**rgpB – Gingipain R2, Porphyromonas gingivalis**

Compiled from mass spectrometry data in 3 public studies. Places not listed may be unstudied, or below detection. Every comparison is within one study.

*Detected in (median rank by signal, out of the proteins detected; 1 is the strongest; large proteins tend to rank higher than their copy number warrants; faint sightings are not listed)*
cultured cells	rank 150 of 1300 (2 studies, 36 to 260)

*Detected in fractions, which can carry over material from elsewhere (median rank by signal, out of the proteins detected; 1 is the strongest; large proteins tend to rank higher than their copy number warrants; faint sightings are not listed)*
cultured cells, outer membrane vesicles	rank 26 of 750 (1 study)

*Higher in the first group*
bamH deletion vs wild type — Porphyromonas gingivalis whole cells grown in enriched tryptic soy broth — 8.7-fold (n=3)